# Cricetulus griseus I79_009156 (Receptor expression-enhancing protein)

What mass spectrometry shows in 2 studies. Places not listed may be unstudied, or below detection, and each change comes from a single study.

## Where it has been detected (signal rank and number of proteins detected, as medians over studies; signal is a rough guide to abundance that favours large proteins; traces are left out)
CHO-K1GS cells — no. 1800 of 4700 (1 study)
CHO-K1 cells — no. 2800 of 5000 (2 studies, 2500 to 3100)

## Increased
stationary phase (168 h) vs exponential growth phase (96 h), in non-antibody-producing CHO-K1GS cells grown in shake-flask culture: 1.6× (n=4)